# Escherichia coli Cysteine desulfurase IscS (iscS)

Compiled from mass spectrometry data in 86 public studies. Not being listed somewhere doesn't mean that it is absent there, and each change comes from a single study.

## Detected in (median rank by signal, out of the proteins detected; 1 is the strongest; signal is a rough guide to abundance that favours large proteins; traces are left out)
- cultured cells (Escherichia coli with Escherichia virus T7): no. 78 of 2700 (1 study)
- cultured cells (Escherichia coli with Piromyces finnis): no. 150 of 1600 (1 study)
- adhered cells: no. 130 of 1000 (1 study)
- cultured cells: no. 160 of 1600 (71 studies, middle half 110 to 240)
- cultured cells (Escherichia coli with Escherichia phage hildybeyeler): no. 240 of 2400 (1 study)
- cultured cells (Escherichia coli with Eggerthella lenta): no. 180 of 1300 (1 study)
- biofilm: no. 340 of 2100 (2 studies, 320 to 370)
- SNU-C5 cells (Homo sapiens with Escherichia coli): no. 3200 of 9100 (1 study)

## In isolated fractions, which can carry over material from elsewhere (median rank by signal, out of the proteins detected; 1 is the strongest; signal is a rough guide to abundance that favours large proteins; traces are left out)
- cultured cells, 20S particles: no. 70 of 1100 (1 study)
- cultured cells, 30S ribosomal particles: no. 76 of 1000 (1 study)
- cultured cells, soluble high molecular weight fraction: no. 150 of 1800 (1 study)
- culture medium (Escherichia phage lambda with Escherichia coli): no. 140 of 1500 (1 study)
- cultured cells, soluble fraction: no. 170 of 2100 (1 study)
- cultured cells, membrane vesicles, gradient fraction 8: no. 210 of 2000 (1 study)
- cultured cells, ribosomes: no. 120 of 660 (1 study)
- cultured cells, membrane vesicles: no. 180 of 1500 (1 study)
- cultured cells, Tris-soluble fraction: no. 150 of 830 (1 study)
- cultured cells, OOPS interphase: no. 170 of 1100 (1 study)
- cultured cells, 40S particles: no. 170 of 1000 (1 study)
- cultured cells, membrane vesicles, gradient fraction 10: no. 180 of 1100 (1 study)
- cultured cells, membrane vesicles, gradient fraction 7: no. 280 of 2000 (1 study)
- cultured cells, membrane vesicles, gradient fraction 11: no. 280 of 1900 (1 study)
- cultured cells, 50S ribosomal particles: no. 210 of 860 (1 study)
- cultured cells, membranes: no. 330 of 2000 (1 study)
- cultured cells, membrane vesicles, gradient fraction 6: no. 350 of 2000 (1 study)
- cultured cells, insoluble fraction: no. 420 of 1900 (3 studies, 160 to 450)
- cultured cells, inclusion bodies: no. 340 of 1100 (1 study)
- cultured cells, protein aggregates: no. 490 of 2400 (1 study)
- cultured cells, membrane vesicles, gradient fraction 5: no. 470 of 2000 (1 study)
- cultured cells, membrane vesicles, gradient fraction 4: no. 520 of 2000 (1 study)
- cultured cells, membrane vesicles, gradient fraction 3: no. 480 of 1600 (1 study)

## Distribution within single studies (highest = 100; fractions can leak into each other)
- fractions of cultured cells: membrane vesicles, gradient fraction 8 100, membrane vesicles 91, membrane vesicles, gradient fraction 7 80, membrane vesicles, gradient fraction 10 76, down to membrane vesicles, gradient fraction 3 44
- fractions of cultured cells: Tris-soluble fraction 100

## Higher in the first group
- Escherichia coli K-12 MG1655 cells; L31 deletion vs wild type: 1.5× (n=3)
- uropathogenic Escherichia coli CFT073 cells grown in MOPS glucose minimal medium; aerobic vs anaerobic growth, wild type: 3.9× (n=3)
- Escherichia coli K-12 MG1655 cells grown in MOPS glucose minimal medium; aerobic vs anaerobic growth, wild type: 2.5× (n=3)
- 40S particles from sucrose gradients of Escherichia coli K-12 cells vs 50S ribosomal particles from sucrose gradients of Escherichia coli K-12 cells; 40S particles vs 50S particles, both in rneΔMTS strain: 2× (n=4)
- engineered formatotrophic Escherichia coli K4 strains carrying the mevalonate pathway plasmid; evolved K4Me2 vs K4e parental strain, during mevalonate production: 2× (n=4)
- human SNU-C5 colorectal cancer cells; EPEC-0 infection (2 h) vs uninfected: 6.1× (n=2)
- human SNU-C5 colorectal cancer cells; EPEC-1 infection (2 h) vs uninfected: 28× (n=2)
- human SNU-C5 colorectal cancer cells; EPEC-2 infection (2 h) vs uninfected: 23× (n=2)
- human SNU-C5 colorectal cancer cells; EPEC-1 TirAA infection (2 h) vs uninfected: 35× (n=2)

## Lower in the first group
- Escherichia coli W3110 Δrha cells carrying a rhamnose-inducible expression vector, grown in LB; periplasmic hGH production (DsbA signal peptide) vs empty vector: 2.1× (n=3)
- Escherichia coli W3110 Δrha cells carrying a rhamnose-inducible expression vector, grown in LB; periplasmic hGH production (Hbp signal peptide) vs empty vector: 1.8× (n=3)
- Escherichia coli W3110 Δrha cells carrying a rhamnose-inducible expression vector, grown in LB; periplasmic hGH production (OmpA signal peptide) vs empty vector: 1.8× (n=3)
- uropathogenic Escherichia coli CFT073 cells grown in MOPS glucose minimal medium; fur deletion vs wild type, anaerobic growth: 3× (n=3)
- Escherichia coli K-12 MG1655 cells grown in MOPS glucose minimal medium; fur deletion vs wild type, anaerobic growth: 2.7× (n=3)
- Escherichia coli K-12 MG1655 cells grown in MOPS glucose minimal medium; fur deletion vs wild type, aerobic growth: 3.6× (n=3)
- Escherichia coli K-12 DH5α cells grown in M9LB medium; early stationary phase vs exponential phase: 2.4× (n=3)
- OOPS interphase (protein-RNA adducts) from UV-cross-linked Escherichia coli K-12 DH5α cells grown in M9LB medium; early stationary phase vs exponential phase: 1.4× (n=3)

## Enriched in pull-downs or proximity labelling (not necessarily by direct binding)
- probe-labelled proteins enriched from live Escherichia coli K12 ΔpdxJ cells; PL11 probe enrichment vs DMSO: 4.1× (n=3)